**UBE2K (Ubiquitin-conjugating enzyme E2 K), Homo sapiens [P61086] (entries 1 to 241 of 964)**

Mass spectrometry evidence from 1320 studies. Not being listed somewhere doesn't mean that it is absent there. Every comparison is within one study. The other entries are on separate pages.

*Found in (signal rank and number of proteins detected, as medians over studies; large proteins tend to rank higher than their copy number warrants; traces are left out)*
- hepatic progenitor cells	no. 140 of 3400 (1 study)
- H1299 cells	no. 300 of 7300 (3 studies, 180 to 500)
- hepatocyte-like cells	no. 230 of 3300 (1 study)
- aortic smooth muscle cells	no. 300 of 5300 (1 study)
- pancreatic stroma	no. 310 of 5300 (1 study)
- ES-2 cells	no. 310 of 4800 (1 study)
- iPSC-derived cardiomyocyte differentiation culture	no. 320 of 4400 (1 study)
- stem cell-derived islets	no. 350 of 4700 (1 study)
- A2780 cells	no. 420 of 6100 (4 studies, 330 to 590)
- lymphoma cell lines	no. 530 of 9100 (1 study)
- colon cancer cells	no. 460 of 6100 (1 study)
- ChiPS4 cells	no. 370 of 3900 (1 study)
- pluripotent stem cells	no. 470 of 5600 (1 study)
- leukemic stem/progenitor cells	no. 570 of 7800 (1 study)
- SK-MEL-2 cells	no. 530 of 6600 (1 study)
- reticulocytes	no. 230 of 1200 (1 study)
- mobilized peripheral blood CD34+ cells	no. 620 of 8300 (1 study)
- DAOY cells	no. 540 of 5900 (2 studies, 490 to 600)
- KM12SM cells	no. 580 of 6700 (1 study)
- HCC1937 cells	no. 450 of 4100 (1 study)
- LX-2 cells	no. 610 of 7300 (2 studies, 560 to 660)
- SQ20B cells	no. 410 of 3200 (1 study)
- telencephalic organoids	no. 560 of 5900 (1 study)
- H441 cells	no. 650 of 7600 (3 studies, 500 to 1900)
- CaOV3 cells	no. 530 of 5000 (1 study)
- HEK293 Flp-In cells	no. 690 of 8400 (1 study)
- KM12C cells	no. 620 of 6800 (1 study)
- EA.hy926 cells	no. 690 of 7900 (2 studies, 660 to 720)
- MOLM-13 cells	no. 600 of 5800 (3 studies, 380 to 1100)
- prostate cancer organoids	no. 660 of 7100 (1 study)
- DU145 cells	no. 620 of 6200 (2 studies, 440 to 800)
- HCT-15 cells	no. 620 of 5900 (2 studies, 550 to 680)
- brain endothelial cells	no. 740 of 8500 (1 study)
- Merkel cell carcinoma xenograft tumor (Homo sapiens with Mus musculus)	no. 830 of 11000 (1 study)
- NIH:OVCAR-3 cells	no. 570 of 4900 (1 study)
- PSN1 cells	no. 760 of 8900 (1 study)
- HT-29 cells	no. 710 of 7500 (5 studies, 350 to 1400)
- K562 cells	no. 630 of 5900 (23 studies, middle half 470 to 940)
- HL-60 cells	no. 510 of 3800 (5 studies, 430 to 1500)
- A375R cells	no. 630 of 5600 (1 study)
- IGROV1 cells	no. 610 of 5200 (1 study)
- 2-cell embryo	no. 670 of 6100 (1 study)
- colorectal adenoma	no. 620 of 5200 (2 studies, 440 to 800)
- MFM223 and MDA-MB-231 cells	no. 740 of 6900 (1 study)
- kidney endothelial cells	no. 820 of 8500 (1 study)
- jejunal enteroids	no. 730 of 6700 (1 study)
- MEG-01 cells	no. 770 of 7300 (2 studies, 420 to 1100)
- SaOS-2 cells	no. 660 of 5400 (2 studies, 420 to 900)
- neural stem cells	no. 830 of 8400 (2 studies, 810 to 840)
- SW620 cells	no. 740 of 6500 (5 studies, 550 to 1800)
- skin organoid epidermis	no. 770 of 7100 (1 study)
- liver endothelial cells	no. 850 of 8400 (1 study)
- cardiac endothelial cells	no. 860 of 8400 (1 study)
- blood outgrowth endothelial cells	no. 850 of 8300 (1 study)
- AC16 cells	no. 760 of 6500 (2 studies, 640 to 890)
- HMy2.C1R cells	no. 830 of 7700 (1 study)
- lung endothelial cells	no. 880 of 8500 (1 study)
- iPS cells	no. 550 of 3400 (5 studies, 460 to 1100)
- SNU-387 cells	no. 760 of 6300 (2 studies, 180 to 1300)
- HEK293A cells	no. 640 of 4400 (1 study)
- EOL-1 cells	no. 740 of 5900 (1 study)
- induced pluripotent stem cells	no. 820 of 7000 (20 studies, middle half 650 to 1000)
- intestinal epithelial cell monolayers	no. 730 of 5500 (1 study)
- red blood cells	no. 290 of 840 (3 studies, 220 to 360)
- LGG275 astrocytoma cells	no. 730 of 5300 (1 study)
- neuroblastoma cells	no. 400 of 1600 (3 studies, 180 to 1200)
- U2OS cells	no. 700 of 5000 (19 studies, middle half 550 to 1100)
- neural progenitor cells	no. 810 of 6500 (4 studies, 640 to 1300)
- jejunal enterocytes	no. 790 of 6200 (1 study)
- germinal vesicle oocytes	no. 780 of 6000 (1 study)
- BT-474 cells	no. 770 of 5800 (4 studies, 410 to 2500)
- MDA-MB-415 cells	no. 640 of 4000 (1 study)
- DLD-1 cells	no. 670 of 4200 (8 studies, middle half 590 to 810)
- NT2-D1 cells	no. 710 of 4800 (1 study)
- microglia	no. 880 of 7200 (1 study)
- iPSC-derived dopaminergic neurons	no. 970 of 8800 (1 study)
- LPS141 cells	no. 860 of 6600 (1 study)
- OPM-2 cells	no. 950 of 8100 (1 study)
- cholangiocytes	no. 910 of 7500 (1 study)
- jejunal mucosa	no. 850 of 6400 (1 study)
- CHLA-266 cells	no. 550 of 2700 (1 study)
- JHOC-5 cells	no. 890 of 6900 (2 studies, 740 to 1000)
- LNCaP cells	no. 760 of 5000 (8 studies, middle half 750 to 800)
- HD-MB03 cells	no. 710 of 4300 (2 studies, 600 to 820)
- Flp-In T-REx 293 cells	no. 980 of 8300 (1 study)
- MKL-1 cells (Homo sapiens with Merkel cell polyomavirus)	no. 680 of 3900 (1 study)
- KURAMOCHI cells	no. 770 of 5100 (1 study)
- CD8+ CAR-T cells	no. 870 of 6400 (1 study)
- VCaP cells	no. 860 of 6300 (2 studies, 660 to 1100)
- Flp-In 293 cells	no. 960 of 7700 (1 study)
- SCC61 cells	no. 640 of 3300 (1 study)
- PL-21 cells	no. 840 of 5700 (1 study)
- CD4+ CAR-T cells	no. 800 of 5100 (1 study)
- endothelial colony forming cells	no. 1000 of 8300 (1 study)
- QBI-293 cells	no. 940 of 7000 (1 study)
- SW1463 cells	no. 1100 of 8600 (1 study)
- HCT116 cells	no. 830 of 5300 (33 studies, middle half 680 to 1000)
- A375 cells	no. 860 of 5600 (16 studies, middle half 650 to 1000)
- LN-18 cells	no. 550 of 2300 (1 study)
- Patu-T cells	no. 610 of 2800 (1 study)
- Huh1 cells	no. 900 of 5900 (2 studies, 700 to 1100)
- aortic endothelial cells	no. 920 of 6100 (2 studies, 770 to 1100)
- LS180 cells	no. 1200 of 11000 (1 study)
- HBEC3-KT cells	no. 800 of 4600 (1 study)
- trophectoderm-like cells	no. 1100 of 8600 (1 study)
- MDA-MB-436 cells	no. 480 of 1600 (1 study)
- HUVEC	no. 940 of 6000 (7 studies, 770 to 1700)
- MM6 cells	no. 930 of 5900 (1 study)
- bile	no. 550 of 2000 (2 studies, 390 to 700)
- neurons	no. 920 of 5800 (1 study)
- HAP1 cells	no. 1000 of 7000 (12 studies, middle half 780 to 1600)
- WaGa cells (Homo sapiens with Merkel cell polyomavirus)	no. 790 of 4200 (1 study)
- medulloblastoma	no. 1100 of 7700 (2 studies, 880 to 1300)
- hESC-derived organoids	no. 1000 of 7200 (1 study)
- glioblastoma cells	no. 980 of 6400 (5 studies, 660 to 2500)
- tumor pericytes	no. 920 of 5600 (1 study)
- 143B cells	no. 830 of 4500 (1 study)
- liver metastasis	no. 1000 of 7000 (1 study)
- double-positive cells	no. 950 of 5800 (1 study)
- Huh7 cells	no. 1000 of 7000 (12 studies, middle half 810 to 1600)
- RKO cells	no. 900 of 5200 (9 studies, middle half 670 to 1600)
- LN-229 cells	no. 670 of 2900 (1 study)
- HEK293 cells	no. 930 of 5500 (52 studies, middle half 700 to 1300)
- EBC-1 cells	no. 900 of 5000 (2 studies, 720 to 1100)
- SUP-T1 cells	no. 660 of 2700 (2 studies, 500 to 820)
- Caco-2 cells	no. 860 of 4500 (7 studies, 360 to 2100)
- WM239A cells	no. 1100 of 7200 (1 study)
- entorhinal cortex	no. 900 of 4800 (1 study)
- SET-2 cells	no. 1000 of 5900 (1 study)
- SK-N-BE(2) cells	no. 1100 of 6600 (2 studies, 620 to 1500)
- Mono-Mac-6 cells	no. 1000 of 6000 (1 study)
- HEL cells	no. 970 of 5500 (1 study)
- HEL92.1.7 cells	no. 1000 of 5800 (1 study)
- induced neurons	no. 1000 of 5900 (5 studies, 910 to 3000)
- OV81.2 cells	no. 1100 of 7200 (1 study)
- Panc-1 cells	no. 990 of 5600 (8 studies, middle half 930 to 1800)
- NCI-H2030 cells	no. 990 of 5600 (2 studies, 620 to 1400)
- pancreatic duct-like organoids	no. 950 of 5200 (2 studies, 940 to 960)
- SUM159PT cells	no. 990 of 5600 (5 studies, 760 to 2600)
- SW480 cells	no. 1100 of 6500 (9 studies, middle half 790 to 1100)
- NB4 cells	no. 930 of 4900 (2 studies, 740 to 1100)
- H9 embryonic stem cells	no. 900 of 4600 (1 study)
- HT-1080 cells	no. 940 of 5000 (5 studies, 540 to 1600)
- myotubes	no. 930 of 4800 (1 study)
- C1R cells	no. 630 of 2200 (1 study)
- pancreatic cancer cells	no. 1100 of 6300 (3 studies, 650 to 2600)
- dermal microvascular endothelial cells	no. 1100 of 6700 (2 studies)
- GAMG cells	no. 1100 of 7000 (2 studies, 880 to 1400)
- TT cells	no. 1200 of 8100 (1 study)
- LS174T cells	no. 930 of 4700 (2 studies, 840 to 1000)
- BLM cells	no. 1200 of 7700 (1 study)
- IMR-32 cells	no. 760 of 3200 (1 study)
- H4 neuroglioma cells	no. 800 of 3500 (1 study)
- SCaBER cells	no. 1000 of 5400 (1 study)
- PL45 cells	no. 680 of 2500 (1 study)
- T-REx-293 cells	no. 1100 of 7100 (2 studies, 1000 to 1300)
- HEK293T cells	no. 990 of 5300 (46 studies, middle half 750 to 1300)
- coronary artery smooth muscle cells	no. 820 of 3600 (2 studies, 800 to 840)
- pancreatic stellate cells	no. 890 of 4200 (1 study)
- Ramos cells	no. 920 of 4500 (5 studies, 410 to 1200)
- umbilical vein endothelial cells	no. 1000 of 5400 (5 studies, 550 to 1300)
- MV4-11 cells	no. 1100 of 6300 (6 studies, 670 to 1700)
- bone marrow reticulocytes	no. 580 of 1700 (1 study)
- SK-N-BE(2)-C cells	no. 950 of 4700 (1 study)
- Huh-7 Lunet cells	no. 720 of 2700 (1 study)
- Ewing sarcoma cells	no. 1200 of 7300 (1 study)
- HepAD38 cells	no. 920 of 4400 (1 study)
- LUHMES cells	no. 960 of 4700 (2 studies, 460 to 1500)
- NB1 cells	no. 1300 of 8300 (2 studies, 450 to 2100)
- Hep3B2.1-7 cells	no. 1100 of 6600 (1 study)
- UT-7 cells	no. 1100 of 5900 (1 study)
- differentiated neural progenitor cells	no. 1100 of 5900 (1 study)
- ME-1 cells	no. 1100 of 5800 (1 study)
- UMRC-2 cells	no. 700 of 2400 (1 study)
- MM.1S cells	no. 1100 of 5600 (8 studies, middle half 1000 to 1600)
- KARPAS-45 cells	no. 820 of 3400 (1 study)
- endothelial cells	no. 940 of 4300 (1 study)
- LOUCY cells	no. 860 of 3600 (1 study)
- medulloblastoma tumor	no. 1300 of 8300 (1 study)
- RD cells	no. 1300 of 7700 (2 studies, 560 to 2000)
- RPMI-8226 cells	no. 1100 of 6200 (2 studies, 750 to 1500)
- brain microvascular endothelial cells	no. 1000 of 4900 (5 studies, 720 to 1100)
- mesenchymal stem cells	no. 1100 of 6300 (3 studies, 1000 to 1600)
- BT12 cells	no. 700 of 2400 (1 study)
- SD-1 cells	no. 1100 of 5700 (1 study)
- MCF-7 cells	no. 1000 of 4700 (29 studies, middle half 740 to 1300)
- SH-SY5Y cells	no. 1200 of 7100 (15 studies, middle half 720 to 1600)
- OECM-1 cells	no. 1200 of 6700 (1 study)
- iPSC-derived midbrain progenitor cells	no. 1200 of 6700 (1 study)
- osteosarcoma cells	no. 1200 of 7100 (1 study)
- JSQ-3 cells	no. 840 of 3300 (1 study)
- OVSAHO cells	no. 1000 of 5000 (1 study)
- SK-BR-3 cells	no. 1100 of 5600 (3 studies, 1000 to 2900)
- PLB-985 cells	no. 1100 of 5900 (1 study)
- A673 cells	no. 1100 of 5900 (2 studies, 860 to 1400)
- 293T cells (Homo sapiens with Severe acute respiratory syndrome coronavirus 2)	no. 1300 of 7600 (1 study)
- THP-1 cells (Homo sapiens with Mycobacterium marinum)	no. 820 of 3100 (1 study)
- GSC456 glioblastoma stem cells	no. 1200 of 7000 (1 study)
- U251 cells	no. 1100 of 5400 (3 studies, 790 to 1200)
- triple-negative breast cancer cells	no. 710 of 2300 (1 study)
- KG-1a cells	no. 1200 of 6000 (1 study)
- blood	no. 700 of 2200 (2 studies, 410 to 980)
- hTERT RPE-1 cells	no. 1300 of 7100 (3 studies, 1200 to 1900)
- THP-1 cells	no. 990 of 4400 (20 studies, middle half 820 to 1100)
- EGI-1 cells	no. 1100 of 5800 (1 study)
- bone marrow	no. 930 of 3800 (2 studies, 860 to 990)
- OVCAR-8 cells	no. 1200 of 6000 (3 studies, 490 to 1500)
- ABC-1 cells	no. 860 of 3300 (1 study)
- PeTa cells	no. 910 of 3700 (1 study)
- BJ-5ta cells	no. 1200 of 6400 (1 study)
- SW48 cells	no. 870 of 3400 (1 study)
- OCI-AML5 cells	no. 1200 of 5900 (1 study)
- melanoma	no. 1300 of 7300 (3 studies, 660 to 2000)
- Kasumi-1 cells	no. 1000 of 4500 (3 studies, 800 to 1100)
- NCI-H660 cells	no. 1500 of 9500 (1 study)
- H292 cells	no. 620 of 1700 (1 study)
- SK-MEL-147 cells	no. 1400 of 8000 (1 study)
- prostate cancer cells	no. 1400 of 8400 (2 studies, 440 to 2300)
- NCI-H1975 cells	no. 1100 of 5500 (2 studies)
- mammary xenograft tumor (Homo sapiens with Mus musculus)	no. 1400 of 8100 (1 study)
- Caco-2 cells (Homo sapiens with Severe acute respiratory syndrome coronavirus 2)	no. 1100 of 5100 (4 studies, 810 to 1300)
- C-28/I2 cells	no. 950 of 3800 (1 study)
- CCRF-CEM cells	no. 930 of 3600 (1 study)
- iPSC-derived midbrain dopaminergic neurons	no. 1300 of 6800 (2 studies, 650 to 1900)
- 22Rv1 cells	no. 1100 of 5100 (8 studies, middle half 610 to 1300)
- HK-2 cells (Homo sapiens with Severe acute respiratory syndrome coronavirus 2)	no. 1000 of 4300 (1 study)
- RD cells (Homo sapiens with Enterovirus A71)	no. 790 of 2600 (1 study)
- T24 cells	no. 1000 of 4400 (4 studies, 550 to 1500)
- type 2 skeletal muscle fibers	no. 680 of 1900 (1 study)
- Ishikawa cells	no. 1100 of 5400 (2 studies, 1000 to 1200)
- imBMEP-A cells	no. 920 of 3500 (1 study)
- HepG2 cells	no. 1200 of 5800 (21 studies, middle half 900 to 1500)
- HMEC-1 cells	no. 900 of 3300 (1 study)
- Capan-2 cells	no. 770 of 2400 (3 studies, 600 to 1200)
- bronchial epithelial cells (Homo sapiens with Severe acute respiratory syndrome coronavirus 2)	no. 1100 of 5400 (1 study)
- dental pulp stem cells	no. 1000 of 4400 (1 study)
- mesangial cells	no. 1300 of 6800 (1 study)
- cerebral organoids	no. 1200 of 5700 (8 studies, middle half 1100 to 1500)
- bone marrow stromal stem cells	no. 950 of 3700 (1 study)
- Caki-1 cells	no. 830 of 2800 (2 studies, 770 to 890)
- A549-ACE2 cells	no. 1200 of 5700 (3 studies, 860 to 3600)